**SMARCE1 – SWI/SNF related, matrix associated, actin dependent regulator of chromatin, subfamily e, member 1, Chlorocebus sabaeus**

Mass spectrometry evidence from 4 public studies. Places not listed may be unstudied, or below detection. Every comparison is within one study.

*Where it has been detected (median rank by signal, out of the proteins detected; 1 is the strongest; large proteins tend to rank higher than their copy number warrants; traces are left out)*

• COS-7 cells  #1700 of 7900 (1 study)
• Vero E6 cells  #2800 of 5100 (2 studies, 2200 to 3400)
• Vero E6 cells (Chlorocebus sabaeus with Severe acute respiratory syndrome coronavirus 2)  #2700 of 4400 (3 studies, 1900 to 3500)